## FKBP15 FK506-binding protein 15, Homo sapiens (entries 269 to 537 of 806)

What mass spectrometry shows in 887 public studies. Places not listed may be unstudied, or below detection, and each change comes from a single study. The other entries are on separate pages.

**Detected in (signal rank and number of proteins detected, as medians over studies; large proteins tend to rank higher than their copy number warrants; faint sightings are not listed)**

SCC13 cells [rank 1900 of 4400 (1 study)]
EBC-1 cells [rank 2400 of 7100 (1 study)]
U251 cells [rank 2100 of 5400 (3 studies, 1600 to 4000)]
A549 cells (Homo sapiens with Human adenovirus C serotype 5) [rank 2200 of 5600 (1 study)]
MOLM-13 cells [rank 2600 of 7600 (2 studies, 1900 to 3200)]
sperm [rank 1800 of 3800 (2 studies, 1400 to 2300)]
nasal epithelium ALI culture (Homo sapiens with Severe acute respiratory syndrome coronavirus 2) [rank 1900 of 4300 (1 study)]
T cells [rank 2000 of 4400 (3 studies, 1700 to 2200)]
kidney tubules [rank 2100 of 5000 (1 study)]
KM12 cells [rank 2200 of 5500 (2 studies, 2100 to 2300)]
Burkitt lymphoma tumor [rank 2100 of 4900 (1 study)]
KYSE-270 cells [rank 2700 of 8300 (1 study)]
HCCLM3 cells [rank 2300 of 5800 (1 study)]
RPE1 cells [rank 2100 of 5100 (2 studies, 1700 to 2500)]
SCaBER cells [rank 2200 of 5400 (1 study)]
UT-7 cells [rank 2300 of 5900 (1 study)]
SK-OV-3 cells [rank 1900 of 3900 (3 studies, 1700 to 2100)]
NCI-H1650 cells [rank 1700 of 3300 (1 study)]
A549 cells (Homo sapiens with Influenza B virus) [rank 2200 of 5300 (1 study)]
Jurkat cells [rank 2400 of 6500 (14 studies, middle half 1800 to 3000)]
SCC61 cells [rank 1700 of 3300 (1 study)]
lung tumor [rank 2100 of 4700 (5 studies, 990 to 2600)]
HUVEC [rank 2400 of 6500 (5 studies, 2000 to 3700)]
THP-1 cells (Homo sapiens with Mycobacterium marinum) [rank 1700 of 3100 (1 study)]
colon mucosa [rank 2100 of 4600 (2 studies, 1900 to 2200)]
bronchial epithelial cells [rank 2200 of 5500 (1 study)]
VL-17A cells [rank 2400 of 6100 (1 study)]
glioblastoma stem cells [rank 1800 of 3400 (1 study)]
HMC3 cells [rank 2700 of 8100 (2 studies, 2500 to 3000)]
SKOV3-IP1 cells [rank 2400 of 6300 (1 study)]
22Rv1 cells [rank 2400 of 6000 (5 studies, 1100 to 4100)]
MV4-11 cells [rank 2500 of 6700 (5 studies, 2200 to 2800)]
skin fibroblasts [rank 1900 of 3900 (8 studies, middle half 1100 to 2700)]
dermal fibroblasts [rank 2300 of 5700 (7 studies, 1200 to 3100)]
SQ20B cells [rank 1800 of 3200 (1 study)]
451Lu cells [rank 2000 of 4000 (1 study)]
peripheral blood leukocytes [rank 2000 of 4100 (1 study)]
pancreatic cancer cells [rank 2600 of 7000 (2 studies, 2100 to 3100)]
HCC1937 cells [rank 2000 of 4100 (1 study)]
Hs 578T cells [rank 2300 of 5600 (2 studies, 800 to 3900)]
CD4+ T cells [rank 2700 of 7700 (2 studies, 2600 to 2900)]
PC-3 cells [rank 2600 of 6900 (7 studies, 2400 to 4300)]
NB4 cells [rank 2200 of 4900 (2 studies, 1400 to 2900)]
Huh7 cells (Homo sapiens with SARS coronavirus) [rank 2500 of 6500 (1 study)]
hepatocytes [rank 2200 of 5100 (1 study)]
adipose tissue mast cells [rank 1700 of 3000 (1 study)]
Tig120 fibroblasts [rank 1800 of 3500 (1 study)]
skin mast cells [rank 1700 of 2900 (1 study)]
HBEC3-KT cells [rank 2100 of 4600 (1 study)]
ALL-SIL cells [rank 1800 of 3300 (1 study)]
MDA-MB-231 cells [rank 2500 of 6400 (15 studies, middle half 2000 to 3500)]
bronchial epithelial cells (Homo sapiens with Severe acute respiratory syndrome-related coronavirus) [rank 2300 of 5400 (1 study)]
craniopharyngioma [rank 2300 of 5300 (1 study)]
QH cells [rank 1900 of 3500 (1 study)]
MOLT-16 cells [rank 1800 of 3400 (1 study)]
OECM-1 cells [rank 2600 of 6700 (1 study)]
brain organoids (Homo sapiens with Oropouche virus) [rank 2300 of 5200 (1 study)]
naive T cells [rank 2300 of 5400 (1 study)]
LNCaP cells [rank 2500 of 6300 (5 studies, 2000 to 4100)]
colorectal tumor [rank 2500 of 6100 (3 studies, 2200 to 2800)]
ECRF24 cells [rank 1800 of 3300 (1 study)]
bronchial epithelial cells (Homo sapiens with Severe acute respiratory syndrome coronavirus 2) [rank 2300 of 5400 (1 study)]
ovarian tumor [rank 2700 of 7300 (3 studies, 1800 to 3800)]
esophagus [rank 2400 of 5800 (3 studies, 800 to 3300)]
Patu-T cells [rank 1700 of 2800 (1 study)]
KG-1a cells [rank 2500 of 6000 (1 study)]
colorectal cancer organoids [rank 2500 of 6300 (2 studies, 1700 to 3400)]
LOUCY cells [rank 1900 of 3600 (1 study)]
WI-38 cells [rank 1600 of 2500 (1 study)]
HFF-1 cells [rank 2200 of 4700 (4 studies, 1800 to 2500)]
low-grade serous ovarian carcinoma cell lines [rank 2400 of 5500 (1 study)]
A673 cells [rank 2500 of 5900 (2 studies, 2300 to 2700)]
LPS141 cells [rank 2600 of 6600 (1 study)]
Mast97 cells [rank 3000 of 8700 (1 study)]
cardiac fibroblasts [rank 2000 of 3900 (1 study)]
acute myeloid leukemia cells [rank 2100 of 4300 (1 study)]
AML blasts [rank 2500 of 5800 (2 studies, 1500 to 3400)]
SIG-M5 cells [rank 2500 of 5800 (1 study)]
U2OS cells [rank 2800 of 7400 (9 studies, middle half 2700 to 3100)]
cultured cancer cells [rank 3000 of 8300 (1 study)]
pancreas [rank 2600 of 6300 (2 studies, 2200 to 3000)]
hematopoietic stem cells [rank 1900 of 3500 (1 study)]
granulosa cells [rank 2300 of 5200 (2 studies, 1900 to 2800)]
kidney [rank 2200 of 4500 (3 studies, 1500 to 3300)]
SiHa cells (Homo sapiens with Human papillomavirus type 16) [rank 2000 of 3900 (1 study)]
carotid atherosclerotic plaque [rank 2200 of 4400 (1 study)]
THP-1 cells [rank 2400 of 5100 (15 studies, middle half 1600 to 2800)]
aortic endothelial cells [rank 2600 of 6100 (2 studies, 1600 to 3600)]
nasal mucosa [rank 2100 of 4000 (1 study)]
HepG2 cells [rank 2900 of 7800 (12 studies, middle half 2400 to 4200)]
trophectoderm stem cells [rank 1800 of 3000 (1 study)]
HCT116 cells [rank 2600 of 6100 (22 studies, middle half 2200 to 3000)]
AsPC-1 cells [rank 2400 of 5300 (2 studies)]
AC16 cells [rank 2700 of 6500 (2 studies, 2400 to 2900)]
K562 cells [rank 2800 of 6900 (17 studies, middle half 2200 to 3500)]
oral squamous cell carcinoma [rank 2200 of 4600 (1 study)]
pelvis [rank 2500 of 5400 (1 study)]
Flp-In T-REx 293 cells [rank 3000 of 8300 (1 study)]
DLD-1 cells [rank 2500 of 5600 (6 studies, 750 to 3600)]
thyroid gland [rank 2100 of 4000 (1 study)]
92-1 cells [rank 1800 of 2900 (1 study)]
Hs 766T cells [rank 1800 of 2700 (1 study)]
epithelium overlying fibroblastic foci [rank 1700 of 2500 (1 study)]
colon organoids [rank 2500 of 5400 (2 studies, 1600 to 3400)]
cancer-associated fibroblasts [rank 2800 of 6700 (2 studies, 2100 to 3500)]
bone marrow [rank 2100 of 3800 (2 studies, 1200 to 3000)]
RPTEC/TERT1 cells [rank 2000 of 3300 (2 studies, 1800 to 2100)]
EA.hy926 cells [rank 3000 of 7900 (2 studies, 2900 to 3100)]
thymus [rank 1900 of 3100 (1 study)]
CD3+ T cells [rank 1900 of 3100 (1 study)]
liver [rank 2500 of 5400 (10 studies, middle half 2000 to 3100)]
visceral adipose tissue [rank 1700 of 2500 (1 study)]
HEK293 cells [rank 2900 of 7100 (27 studies, middle half 2000 to 3900)]
SUP-T1 cells [rank 1900 of 3100 (1 study)]
colon cancer cells [rank 2700 of 6100 (1 study)]
colon goblet cells [rank 2800 of 6800 (1 study)]
skin [rank 2200 of 4100 (6 studies, 1500 to 3200)]
JeKo-1 cells [rank 2500 of 5500 (1 study)]
dermal microvascular endothelial cells [rank 2800 of 6700 (2 studies, 1200 to 4400)]
adrenal gland [rank 2900 of 6900 (2 studies, 2700 to 3000)]
AML cells [rank 2600 of 5800 (4 studies, 830 to 3600)]
Huh7 cells (Homo sapiens with Severe acute respiratory syndrome coronavirus 2) [rank 2600 of 5900 (2 studies, 2100 to 3200)]
diffuse intrinsic pontine glioma cells [rank 2000 of 3300 (1 study)]
iPSC-derived astrocytes [rank 2800 of 6800 (4 studies, 41 to 3400)]
tonsil [rank 2400 of 5000 (1 study)]
coronary artery endothelial cells [rank 1900 of 3100 (3 studies, 1300 to 2500)]
H226 cells [rank 1900 of 3100 (1 study)]
KM12C cells [rank 2900 of 6800 (1 study)]
regulatory T cells [rank 1900 of 3100 (1 study)]
KGN cells [rank 2200 of 4100 (3 studies, 2200 to 3200)]
2-cell embryo [rank 2700 of 6100 (1 study)]
olfactory neuroepithelial cells [rank 1900 of 2900 (1 study)]
CCRF-CEM cells [rank 2100 of 3600 (1 study)]
OCI-AML2 cells [rank 2500 of 5200 (2 studies, 2300 to 2700)]
HFF-1 cells (Homo sapiens with Monkeypox virus) [rank 1900 of 3000 (1 study)]
HAP1 cells [rank 3000 of 7200 (8 studies, middle half 2800 to 4200)]
cancer cell lines [rank 2900 of 6900 (2 studies, 2800 to 3000)]
Capan-2 cells [rank 2500 of 4900 (1 study)]
CD4+CCR6+ T cells [rank 2500 of 5000 (1 study)]
conventional CD4+ T cells [rank 1900 of 3000 (1 study)]
VCaP cells [rank 2800 of 6300 (2 studies, 2100 to 3500)]
right atrium [rank 2600 of 5200 (2 studies, 2300 to 2900)]
HMy2.C1R cells [rank 3100 of 7700 (1 study)]
SW480 cells [rank 3000 of 6900 (7 studies, 1500 to 3500)]
small airway [rank 1800 of 2600 (1 study)]
HPB-ALL cells [rank 2000 of 3200 (1 study)]
Flp-In 293 cells [rank 3100 of 7700 (1 study)]
germinal vesicle oocytes [rank 2800 of 6000 (1 study)]
DKFZ-BT66 cells [rank 2700 of 5700 (1 study)]
KG-1 cells [rank 2800 of 6000 (1 study)]
A375 cells [rank 2800 of 6100 (11 studies, middle half 2200 to 3600)]
pancreatic islets [rank 2700 of 5800 (2 studies, 2000 to 3500)]
HSB-2 cells [rank 2100 of 3300 (1 study)]
HL-60 cells [rank 2700 of 5700 (3 studies, 880 to 3400)]
KCNR cells [rank 3400 of 8700 (1 study)]
differentiated neural progenitor cells [rank 2800 of 5900 (1 study)]
podocytes [rank 1900 of 2900 (1 study)]
PSN1 cells [rank 3400 of 8900 (1 study)]
HEL92.1.7 cells [rank 2800 of 5800 (1 study)]
urothelial tumor cells [rank 2200 of 3700 (1 study)]
pancreatic stellate cells [rank 2400 of 4200 (1 study)]
tumor pericytes [rank 2700 of 5600 (1 study)]
pancreatic tumor epithelium [rank 2000 of 3200 (1 study)]
Huh1 cells [rank 2800 of 5900 (2 studies, 1700 to 3900)]
induced neurons [rank 3200 of 7800 (2 studies, 3100 to 3300)]
SH-SY5Y cells [rank 3200 of 7500 (12 studies, middle half 2800 to 3600)]
DKFZ-BT40 cells [rank 2700 of 5600 (1 study)]
Caki-2 cells [rank 2100 of 3300 (1 study)]
Huh7 cells [rank 3100 of 7400 (9 studies, middle half 2600 to 3700)]
OE33 cells [rank 2500 of 4600 (2 studies, 2000 to 3000)]
PANC-1 cells [rank 3100 of 7200 (4 studies, 1700 to 3900)]
iPSC-derived myoblasts [rank 2800 of 5700 (1 study)]
white matter [rank 3100 of 6900 (1 study)]
liver endothelial cells [rank 3400 of 8400 (1 study)]
MEG-01 cells [rank 3200 of 7300 (2 studies, 2600 to 3800)]
SK-N-BE(2) cells [rank 3000 of 6600 (2 studies, 2900 to 3100)]
brain [rank 2600 of 5100 (3 studies, 2200 to 3200)]
prostate tumor orthograft (Homo sapiens with Mus musculus) [rank 2000 of 3000 (1 study)]
breast tumor [rank 2500 of 4500 (4 studies, 2200 to 2900)]
leukemic stem/progenitor cells [rank 3300 of 7800 (1 study)]
CHME3 cells [rank 2300 of 3800 (1 study)]
ileum [rank 2200 of 3500 (1 study)]
BeWo b30 cells [rank 2400 of 4000 (1 study)]
patient-derived glioblastoma cells [rank 2400 of 4100 (1 study)]
AMO-1 cells [rank 2400 of 3900 (2 studies, 1800 to 2900)]
SW48 cells [rank 2200 of 3400 (1 study)]
tear fluid [rank 2100 of 3200 (2 studies, 2100 to 2200)]
293T cells [rank 3300 of 7600 (1 study)]
293T cells (Homo sapiens with Severe acute respiratory syndrome coronavirus 2) [rank 3300 of 7600 (1 study)]
coronary artery smooth muscle cells [rank 2300 of 3600 (2 studies, 2100 to 2400)]
MAST109 cells [rank 3500 of 8700 (1 study)]
OPM-2 cells [rank 3400 of 8100 (1 study)]
lung endothelial cells [rank 3500 of 8500 (1 study)]
imBMEP-A cells [rank 2200 of 3500 (1 study)]
KM12SM cells [rank 3100 of 6700 (1 study)]
cardiac endothelial cells [rank 3500 of 8400 (1 study)]
ACHN cells [rank 2200 of 3400 (1 study)]
pancreatic stroma [rank 2800 of 5300 (1 study)]
NCI-H2030 cells [rank 3000 of 6200 (1 study)]
perirhinal cortex [rank 2700 of 4900 (1 study)]
transplanted colon organoids [rank 2600 of 4700 (1 study)]
brain microvascular endothelial cells [rank 2600 of 4900 (5 studies, 2100 to 3300)]
Caco-2 cells (Homo sapiens with Severe acute respiratory syndrome coronavirus 2) [rank 2700 of 5200 (3 studies, 2400 to 3600)]
motor cortex [rank 2100 of 3000 (1 study)]
colon [rank 2600 of 4600 (4 studies, 670 to 2900)]
kidney endothelial cells [rank 3500 of 8500 (1 study)]
iPSC-derived cardiomyocytes [rank 3500 of 8600 (2 studies, 3100 to 3900)]
cholangiocytes [rank 3300 of 7500 (1 study)]
myotubes [rank 2600 of 4800 (1 study)]
HPAF-II cells [rank 2700 of 4900 (1 study)]
H460 cells [rank 3100 of 6500 (1 study)]
U937 cells [rank 2900 of 5800 (5 studies, 2100 to 3300)]
A549-ACE2 cells [rank 2900 of 5700 (3 studies, 1100 to 3100)]
gastric cancer cell lines [rank 3300 of 7500 (1 study)]
Kasumi-1 cells [rank 2600 of 4500 (3 studies, 1700 to 3100)]
SU.86.86 cells [rank 3400 of 7900 (1 study)]
brain endothelial cells [rank 3600 of 8500 (1 study)]
head and neck squamous cell carcinoma tumor [rank 3700 of 9200 (1 study)]
SW620 cells [rank 3300 of 7300 (2 studies)]
blood outgrowth endothelial cells [rank 3500 of 8300 (1 study)]
cerebral organoids [rank 3200 of 6800 (5 studies, 1700 to 3800)]
PL-21 cells [rank 2900 of 5700 (1 study)]
BE(2)-C cells [rank 3400 of 7400 (1 study)]
A549-ACE2 cells (Homo sapiens with Severe acute respiratory syndrome coronavirus 2) [rank 2900 of 5700 (3 studies, 980 to 3200)]
HEK293T cells [rank 3100 of 6300 (26 studies, middle half 2400 to 3500)]
paraganglioma [rank 2300 of 3500 (1 study)]
SK-N-SH cells (Homo sapiens with Japanese encephalitis virus) [rank 2200 of 3200 (1 study)]
H441 cells [rank 3500 of 7700 (2 studies, 3000 to 3900)]
breast [rank 3000 of 5900 (3 studies, 1700 to 3700)]
SKM-1 cells [rank 3100 of 6000 (1 study)]
SeAx cells [rank 2300 of 3500 (1 study)]
Merkel cell carcinoma xenograft tumor (Homo sapiens with Mus musculus) [rank 4100 of 11000 (1 study)]
epidermis of skin equivalent [rank 2400 of 3700 (1 study)]
MIA PaCa-2 cells [rank 3100 of 6100 (7 studies, 1700 to 4400)]
left atrium [rank 2900 of 5300 (1 study)]
enteroids [rank 3200 of 6300 (1 study)]
A431/CCKBR cells [rank 2400 of 3500 (1 study)]
A2780 cells [rank 3500 of 7600 (2 studies, 2900 to 4100)]
skin organoid epidermis [rank 3400 of 7100 (1 study)]
TT cells [rank 3600 of 8100 (1 study)]
cardiac organoids [rank 2900 of 5200 (2 studies, 2000 to 3800)]
aortic smooth muscle cells [rank 2900 of 5300 (1 study)]
astrocytes [rank 3000 of 5600 (1 study)]
CA1 region of hippocampus [rank 3000 of 5300 (1 study)]
left ventricle [rank 3100 of 5600 (2 studies, 2600 to 3500)]
MDA-MB-415 cells [rank 2600 of 4000 (1 study)]
prostate cancer cells [rank 3800 of 8400 (2 studies, 3400 to 4100)]
exocrine pancreas [rank 3400 of 6700 (1 study)]
hippocampus [rank 2700 of 4200 (3 studies, 2400 to 2900)]
RPMI-8226 cells [rank 3200 of 6200 (2 studies, 3000 to 3500)]
skin tumor [rank 3300 of 6500 (1 study)]
SK-N-BE(2) cells (Homo sapiens with Human alphaherpesvirus 3) [rank 3100 of 5600 (1 study)]
N/TERT-1 keratinocytes [rank 3500 of 6900 (1 study)]
stem cell-derived cerebral organoids [rank 3100 of 5600 (1 study)]
intestinal organoid monolayers (Homo sapiens with microbial community) [rank 3300 of 6300 (1 study)]
liver metastasis [rank 3500 of 7000 (1 study)]
patient-derived tumoroids [rank 3400 of 6600 (1 study)]
entorhinal cortex [rank 2900 of 4800 (1 study)]
mobilized peripheral blood CD34+ cells [rank 3800 of 8300 (1 study)]
astrocytes (Homo sapiens with Severe acute respiratory syndrome coronavirus 2) [rank 3200 of 5600 (1 study)]
pelvis bone marrow [rank 3100 of 5500 (1 study)]
Calu-3 cells (Homo sapiens with Severe acute respiratory syndrome coronavirus 2) [rank 3700 of 7400 (2 studies, 3200 to 4100)]
LP-1 cells [rank 3800 of 8100 (1 study)]
astrocytes (Homo sapiens with Human immunodeficiency virus 1 with Severe acute respiratory syndrome coronavirus 2) [rank 3200 of 5600 (1 study)]
neural progenitor cells [rank 3500 of 6700 (2 studies, 3300 to 3800)]
trophectoderm-like cells [rank 4000 of 8600 (1 study)]
N/TERT keratinocytes [rank 2900 of 4700 (1 study)]
HPNE cells [rank 3000 of 4900 (1 study)]
QBI-293 cells [rank 3600 of 7000 (1 study)]